# Francisella tularensis FTN_0426 (Uncharacterized protein) [A0Q514]

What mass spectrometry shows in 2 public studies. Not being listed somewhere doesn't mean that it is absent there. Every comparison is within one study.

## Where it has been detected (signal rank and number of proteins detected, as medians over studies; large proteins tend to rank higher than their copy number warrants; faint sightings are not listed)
cultured cells | no. 700 of 1300 (1 study)

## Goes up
membrane-enriched fraction of Francisella tularensis subsp. novicida U112 cultures | lpxD1 null mutant vs wild type, both at 18 °C | 2.6× (n=3)
membrane-enriched fraction of Francisella tularensis subsp. novicida U112 cultures | lpxD1 null mutant vs wild type, both at 21 °C | 2× (n=3)